Title: MGL3, Late embryogenesis abundant protein, group 3 in Zea mays

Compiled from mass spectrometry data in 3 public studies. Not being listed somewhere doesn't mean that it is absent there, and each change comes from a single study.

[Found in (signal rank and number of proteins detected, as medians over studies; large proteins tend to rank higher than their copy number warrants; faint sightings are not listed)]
• root | #540 of 5200 (1 study)
• leaf (Zea mays with Bipolaris maydis) | #320 of 680 (1 study)

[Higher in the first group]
• drought (10 days) vs well-watered, in inbred B73, in RuBisCO-depleted leaf extracts of maize inbred B73: quantified only in B73 drought (n=3)
• drought (40% field capacity) vs ambient moisture (80% field capacity), both with autoclaved inoculum, in roots of greenhouse-grown maize plants inoculated with Andropogon virginicus soil rhizobiota: 4.7-fold (n=3)

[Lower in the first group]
• live vs autoclaved Andropogon inoculum, both under ambient moisture, in roots of greenhouse-grown maize plants inoculated with Andropogon virginicus soil rhizobiota: 5.6-fold (n=3)